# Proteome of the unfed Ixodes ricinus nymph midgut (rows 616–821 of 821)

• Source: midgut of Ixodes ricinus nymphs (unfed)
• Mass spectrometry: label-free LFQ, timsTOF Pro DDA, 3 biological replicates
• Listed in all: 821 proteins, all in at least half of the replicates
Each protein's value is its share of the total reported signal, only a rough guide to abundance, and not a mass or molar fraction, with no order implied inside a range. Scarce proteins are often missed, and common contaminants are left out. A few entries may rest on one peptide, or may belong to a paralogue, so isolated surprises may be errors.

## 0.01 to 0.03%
id,name
A0A090XAJ8,Putative heat shock protein
A0A090XAZ0,Putative secreted protein
A0A090XC75,Vesicle-fusing ATPase
A0A090XDF6,Putative host cell transcription factor hcfc1
A0A090XDS0,Putative cell adhesion molecule
A0A0K8R3E7,Putative myosin essential light chain ef-hand protein superfamily
A0A0K8R8L2,Hipothetical protein
A0A0K8R996,Putative heat shock-related protein
A0A0K8R9F9,Peptidase_M3 domain-containing protein
A0A0K8RAG6,Prefoldin subunit 3
A0A0K8RC02,Glutaredoxin domain-containing protein
A0A0K8RC75,Putative member of the rhodanese logy domain superfamily
A0A0K8REP0,Pyridoxal kinase
A0A0K8RLQ4,Putative nucleoside-diphosphate sugar epimerase
A0A0K8RP94,Putative u6 small nuclear rna associated
A0A0K8RRF9,60S ribosomal protein L27
A0A131XVD4,Putative 26s proteasome regulatory complex subunit
A0A131XW33,Putative transcription factor s-ii
A0A131Y139,Carboxylic ester hydrolase
A0A147BU67,Dihydrolipoamide acetyltransferase component of pyruvate dehydrogenase complex
A0A147BUX4,F-actin-capping protein subunit beta
A0A147BV67,Putative glycine rich protein
A0A6B0UPF8,Complex I-B15
A0A6B0UQ26,Putative single-stranded dna-binding protein mitochondrial
A0A6B0USY6,Putative conserved secreted protein
A0A6B0VES9,Putative transcription coactivator
A0A6B0VH70,Putative hemolectin
A0A6B0VI28,Putative non-specific serine/threonine protein kinase
Irseq_1001754,"putative mitochondrial ribosomal protein SAMPLES: mean_LFQ_UF_n-18, mean_LFQ_2D_n-18"
Irseq_1018530,Conserved hypothetical protein SAMPLES: mean_LFQ_UF_n-17
Irseq_1029143,putative splicing factor rnps1 sr protein - probable fragment - 44 OH-glycosylation sites - 44 NetOglyc sites SAMPLES: mean_LFQ_UF_n-17
Irseq_1221860,"putative paramyosin - 14 OH-glycosylation sites - 14 NetOglyc sites SAMPLES: mean_LFQ_UF_n-17, mean_LFQ_2D_n-17"
Irseq_488272,"putative leucine-rich repeat-containing protein 59 - probable fragment SAMPLES: mean_LFQ_UF_n-18, mean_LFQ_2D_n-20, mean_LFQ_FF_n-18"
Irseq_633904,
Irseq_644106,"putative protein SAMPLES: mean_LFQ_UF_n-17, mean_LFQ_2D_n-18, mean_LFQ_FF_n-19, mean_LFQ_14AD_n-19, mean_LFQ_4wAD_n-18"
Irseq_648036,"putative 60s ribosomal protein l21 SAMPLES: mean_LFQ_UF_n-17, mean_LFQ_2D_n-18"
Irseq_649649,"putative nipsnap1 protein dermacentor reticulatus SAMPLES: mean_LFQ_UF_n-18, mean_LFQ_2D_n-19, mean_LFQ_FF_n-17"
Irseq_653519,"putative mitochondrial f1f0-atp synthase SAMPLES: mean_LFQ_UF_n-18, mean_LFQ_FF_n-19, mean_LFQ_14AD_n-18, mean_LFQ_4wAD_n-18"
Irseq_659882,"putative trna-splicing ligase rtcb dermacentor reticulatus SAMPLES: mean_LFQ_UF_n-17, mean_LFQ_2D_n-17, mean_LFQ_FF_n-16"
Irseq_660768,"putative glycine--trna ligase SAMPLES: mean_LFQ_UF_n-17, mean_LFQ_2D_n-18, mean_LFQ_FF_n-18"
Irseq_664755,"putative ubiquinone oxidoreductase SAMPLES: mean_LFQ_UF_n-17, mean_LFQ_FF_n-18, mean_LFQ_4wAD_n-17"
Irseq_712172,"putative c1-tetrahydrofolate synthase - probable fragment SAMPLES: mean_LFQ_UF_n-17, mean_LFQ_2D_n-17, mean_LFQ_FF_n-19, mean_LFQ_14AD_n-18, mean_LFQ_4wAD_n-18"
Irseq_721660,"putative ubiquinone oxidoreductase SAMPLES: mean_LFQ_UF_n-17, mean_LFQ_2D_n-17, mean_LFQ_FF_n-17"
Irseq_757514,putative splicing factor 3b - 19 OH-glycosylation sites - 19 NetOglyc sites SAMPLES: mean_LFQ_UF_n-17
Irseq_814921,putative serine/threonine protein phosphatase 2a catalytic subunit SAMPLES: mean_LFQ_UF_n-18
Irseq_818183,putative choline transporter-like protein - 9 predicted membrane helices SAMPLES: mean_LFQ_UF_n-17
Irseq_863100,"putative myosin regulatory light chain SAMPLES: mean_LFQ_UF_n-18, mean_LFQ_2D_n-17"
Irseq_876103,"putative proliferation-associated protein 2g4 SAMPLES: mean_LFQ_UF_n-17, mean_LFQ_FF_n-18, mean_LFQ_4wAD_n-17"
Irseq_876106,"putative proliferation-associated protein 2g4 SAMPLES: mean_LFQ_UF_n-17, mean_LFQ_2D_n-17, mean_LFQ_FF_n-16"
Irseq_916868,"putative mitochondrial inner membrane protein mitofilin SAMPLES: mean_LFQ_UF_n-17, mean_LFQ_2D_n-17, mean_LFQ_FF_n-19, mean_LFQ_14AD_n-17, mean_LFQ_4wAD_n-16"
Irseq_945521,putative protein - signalP detected SAMPLES: mean_LFQ_UF_n-18
Irseq_949416,putative neural cell adhesion molecule l1 SAMPLES: mean_LFQ_UF_n-17
JAB75241.1,"putative branched chain alpha-keto acid dehydrogenase complex alpha subunit, partial"
JAB77794.1,putative xaa-pro dipeptidase
JAB83918.1,putative calcium/calmodulin-dependent protein kinase type ii alpha chain
JAP69002.1,putative eukaryotic translation initiation factor 2 subunit 1
JAP69748.1,putative 46 kda fk506-binding nuclear protein
JAP69898.1,putative chloride intracellular channel exc-4
JAP70245.1,hypothetical protein
JAP70322.1,putative alpha tubulin
JAP70356.1,putative 60s ribosomal protein l10a
JAP70645.1,"putative nucleolar protein, partial"
JAP70724.1,"hypothetical protein, partial"
JAP71189.1,"hypothetical protein, partial"
JAP71480.1,hypothetical protein
JAP72004.1,putative bisphosphate 3'-nucleotidase bpnt1/inositol polyphosphate 1-phosphatase
JAP72005.1,putative 20s proteasome regulatory subunit alpha type
JAP72343.1,"protein required for fusion of vesicles in vesicular transport gamma-snap, partial"
JAP72453.1,putative adenine deaminase/adenosine deaminase
JAP72483.1,putative 20s proteasome regulatory subunit beta type
JAP72598.1,"putative fibrillarin, partial"
JAP72804.1,"putative glycine/serine hydroxymethyltransferase, partial"
JAP72861.1,putative glycine/serine hydroxymethyltransferase
JAP72879.1,putative mitochondrial adp/atp carrier
JAP72892.1,putative vacuolar h+-atpase v1 sector subunit b
JAP72900.1,putative aspartyl-trna synthetase
JAP72940.1,putative methyltransferase
JAP72973.1,putative ubiquinone oxidoreductase ndufv1/51kda subunit
JAP72989.1,"putative asparaginyl peptidase, partial"
JAP73045.1,putative 15-hydroxyprostaglandin dehydrogenase
JAP73066.1,putative flotillin
JAP73072.1,putative fkbp-type peptidyl-prolyl cis-trans isomerase
JAP73115.1,hypothetical protein
JAP73546.1,putative molecular chaperone prefoldin subunit 2
JAP73987.1,putative ribosomal protein l36
JAP74010.1,putative sorting nexin
JAP75415.1,hypothetical protein
JAP75465.1,putative transcriptional coactivator p15
seqSigP-1105432,"putative fatty acid oxidation complex SAMPLES: mean_LFQ_UF_n-17, mean_LFQ_2D_n-16, mean_LFQ_FF_n-19, mean_LFQ_14AD_n-18, mean_LFQ_4wAD_n-17"
seqSigP-412544,
seqSigP-640359,"putative major intrinsic protein - signalP detected - 5 predicted membrane helices SAMPLES: mean_LFQ_UF_n-18, mean_LFQ_2D_n-19, mean_LFQ_FF_n-18"
seqSigP-758276,"putative alpha-d-galactosidase melibiase - signalP detected SAMPLES: mean_LFQ_UF_n-18, mean_LFQ_FF_n-17, mean_LFQ_14AD_n-18, mean_LFQ_4wAD_n-20"
seqSigP-787190,"putative neutral alpha-glucosidase c - signalP detected SAMPLES: mean_LFQ_UF_n-17, mean_LFQ_2D_n-18, mean_LFQ_FF_n-19, mean_LFQ_4wAD_n-18"
seqSigP-942936,"putative family i63 unassigned peptidase inhibitor - signalP detected SAMPLES: mean_LFQ_UF_n-17, mean_LFQ_2D_n-18"
seqSigP-947145,putative copper/zinc superoxide dismutase - signalP detected - GPI anchored SAMPLES: mean_LFQ_UF_n-18
V5GHJ0,Putative chitin binding peritrophin-a domain protein
V5GMU7,Putative secreted protein
V5GWH6,Putative polyc-binding hnrnp-k protein hrb57a/hnrnp
V5GY25,Clathrin heavy chain
V5H3X0,Sex-regulated protein janus-B
V5H757,Putative adult-specific rigid cuticular protein
V5H9A5,Tetraspanin
V5HDD9,Putative staufen
V5HEN0,Putative trna selenocysteine 1 associated protein 1
V5HFC1,Putative complement component 1
V5HHR1,Putative nadh dehydrogenase
V5HHX5,Putative rgs-gaip
V5HKM6,Putative lysosomal pro-x carboxypeptidase
V5HMB7,Peptidase M20 domain-containing protein 2
V5HNL4,Putative clathrin assembly protein
V5HP15,Protein tyrosine phosphatase
V5HRI6,Synaptosomal-associated protein
V5HUE2,Putative sorting nexin isoform 1 protein
V5HVK5,Glyoxylate reductase 1 homolog
V5HY89,Pre-mRNA-processing factor 19
V5HYK4,5'-3' exoribonuclease
V5I060,Putative transcription factor gata-5
V5I0A7,Putative heat shock protein
V5I1C9,Putative conserved secreted protein
V5I1X1,Putative 2-oxoglutarate dehydrogenase e1 subunit
V5I3D7,Uncharacterized protein
V5I405,Complex I-MWFE
V5I5J4,Putative collagen alpha-5iv chain
V5IBC4,Putative dehydrogenase with different specificities related to short-chain alcohol dehydrogenase
V5IFE9,Uncharacterized protein
V5IFQ0,Elongin-C
V5IGJ0,Putative defensin 2
V5IH29,Putative dosage compensation complex subunit mle
V5IJN6,Putative sulfotransferase
V5IJU7,Putative chaperonin complex component tcp-1 zeta subunit cct6

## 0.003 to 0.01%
id,name
A0A090X8X5,Putative splicing factor 3a subunit 1
A0A090XB89,Putative conserved zn-finger protein
A0A090XDU6,Putative alternative splicing factor
A0A0K8R2T8,Putative rna-binding protein pno1p
A0A0K8R4T7,Ubiquitin-like modifier-activating enzyme 5
A0A0K8RB01,Ribosomal protein L19
A0A0K8RB80,Putative heat shock-related protein
A0A0K8RC39,Sacchrp_dh_NADP domain-containing protein
A0A0K8RD97,"3-hydroxyisobutyryl-CoA hydrolase, mitochondrial"
A0A0K8REQ9,Putative calmodulin
A0A0K8RLE7,Corrinoid adenosyltransferase
A0A0K8RNW4,Putative prohibitin-related membrane protease subunit
A0A0K8RNZ5,Putative glyoxylase
A0A0K8RPW2,Putative glycine rich protein
A0A0K8RRL2,Putative alternative splicing factor
A0A131XYJ5,Putative syntrophins type beta
A0A131Y645,NSFL1 cofactor p47
A0A6B0UXI2,Putative glycine-rich cell wall structural protein 1.0
A0A6B0V4T6,Putative heat shock-related protein
Irseq_1016536,"putative 26s proteasome regulatory complex SAMPLES: mean_LFQ_UF_n-17, mean_LFQ_2D_n-17, mean_LFQ_FF_n-17, mean_LFQ_14AD_n-16, mean_LFQ_4wAD_n-16"
Irseq_625626,"putative translocase of outer mitochondrial membrane complex - signalP detected SAMPLES: mean_LFQ_UF_n-16, mean_LFQ_2D_n-17, mean_LFQ_FF_n-17"
Irseq_700390,"putative protein - 15 OH-glycosylation sites - 15 NetOglyc sites SAMPLES: mean_LFQ_UF_n-16, mean_LFQ_2D_n-17, mean_LFQ_FF_n-16, mean_LFQ_4wAD_n-17"
Irseq_753253,putative arp2/3 complex 16 kda subunit SAMPLES: mean_LFQ_UF_n-16
Irseq_759320,putative glyoxalase SAMPLES: mean_LFQ_UF_n-16
Irseq_759388,"putative nit1 SAMPLES: mean_LFQ_UF_n-17, mean_LFQ_2D_n-17, mean_LFQ_FF_n-17, mean_LFQ_4wAD_n-17"
Irseq_807665,"putative 14-alpha-glucan branching enzyme/starch branching enzyme ii SAMPLES: mean_LFQ_UF_n-17, mean_LFQ_FF_n-17, mean_LFQ_4wAD_n-17"
Irseq_855456,"putative gamma-glutamylcysteine synthetase SAMPLES: mean_LFQ_UF_n-16, mean_LFQ_FF_n-17"
Irseq_877945,"putative nfu1 iron-sulfur cluster scaffold protein mitochondrial SAMPLES: mean_LFQ_UF_n-16, mean_LFQ_2D_n-17"
Irseq_914777,"putative transcriptional coactivator SAMPLES: mean_LFQ_UF_n-16, mean_LFQ_2D_n-16"
Irseq_937782,"putative transaldolase SAMPLES: mean_LFQ_UF_n-16, mean_LFQ_FF_n-21, mean_LFQ_14AD_n-21, mean_LFQ_4wAD_n-22"
Irseq_971742,putative drebrin SAMPLES: mean_LFQ_UF_n-16
Irseq_979853,"putative rna recognition motif 1 in cugbp elav-like family member celf-1 SAMPLES: mean_LFQ_UF_n-16, mean_LFQ_2D_n-17"
Irseq_983136,putative copine SAMPLES: mean_LFQ_UF_n-17
Irseq_993423,"putative mitochondrial intermembrane space protein transporter complex dermacentor reticulatus SAMPLES: mean_LFQ_UF_n-17, mean_LFQ_2D_n-18, mean_LFQ_FF_n-18"
Irseq_997770,"putative vacuolar protein - 14 OH-glycosylation sites - 14 NetOglyc sites SAMPLES: mean_LFQ_UF_n-17, mean_LFQ_2D_n-17"
JAP69018.1,putative eukaryotic translation initiation factor 5
JAP69197.1,putative programmed cell death protein
JAP69203.1,putative 40s ribosomal protein s2
JAP69654.1,"putative titin isoform x14, partial"
JAP70370.1,putative golgi proteininvolved in er retention
JAP71271.1,"putative ferredoxin/adrenodoxin reductase, partial"
JAP72369.1,putative zinc-binding oxidoreductase
JAP72558.1,putative transketolase
JAP72921.1,"putative tropomodulin and leiomodulin, partial"
JAP73055.1,putative wd40 repeat stress protein/actin
JAP73077.1,"putative thiol-disulfide isomerase and thioredoxin, partial"
JAP73082.1,putative splicing factor u2af large subunit rrm superfamily
JAP74551.1,"putative cyclopropane fatty acid synthase, partial"
JAP75186.1,"putative transglutaminase/protease-like protein, partial"
JAP75589.1,"putative uridine 5'- monophosphate synthase/orotate phosphoribosyltransferase, partial"
JAP75608.1,putative vesicle coat complex copi alpha subunit
JAP75730.1,"putative focal adhesion protein tensin, partial"
seqSigP-629022,putative mitochondrial inner membrane organizing system protein 1 dermacentor reticulatus - signalP detected SAMPLES: mean_LFQ_UF_n-16
seqSigP-64833,putative alarich - signalP detected SAMPLES: mean_LFQ_UF_n-16
seqSigP-773399,putative cystatin - signalP detected SAMPLES: mean_LFQ_UF_n-17
seqSigP-775749,"putative sodium/glucose cotransporter 4 - signalP detected - 8 predicted membrane helices - GPI anchored SAMPLES: mean_LFQ_UF_n-17, mean_LFQ_FF_n-17"
seqSigP-796823,"putative 17hydroxysteroid dehydrogenase type 10 SAMPLES: mean_LFQ_UF_n-17, mean_LFQ_FF_n-17"
V5GYA2,Putative udp-glucoseglycoprotein glucosyltransferase
V5GZC8,Putative nadhubiquinone oxidoreductase ndufb8/ashi subunit
V5HCT8,Putative precatalytic spliceosome
V5HD53,Putative serine/arginine repetitive matrix 2
V5HDT3,Putative rna-binding protein elav/hu rrm superfamily
V5HNW9,Putative transcription termination factor rho
V5HP19,Putative 26s proteasome regulatory complex subunit rpn3/psmd3
V5HRF2,Putative pleckstrin similarity domain-containing family f member 2
V5HTE9,Putative dna/rna helicase mer3/slh1 dead-box superfamily
V5I497,ATP-citrate synthase
V5I4H7,Putative catalytic domain of chitin deacetylase-like protein
V5I4X9,Threonyl-tRNA synthetase
V5I593,Integrin beta
V5I5E7,Arsenite-resistance protein 2 homolog
V5IDQ3,Tripeptidyl-peptidase 2
V5IFD7,Oxysterol-binding protein
V5IHT3,Putative 3 beta-hydroxy-delta 5-c27-steroid oxidoreduct
V5IJZ3,U1 small nuclear ribonucleoprotein 70 kDa
V5IK34,Putative ubiquitin conjugating enzyme protein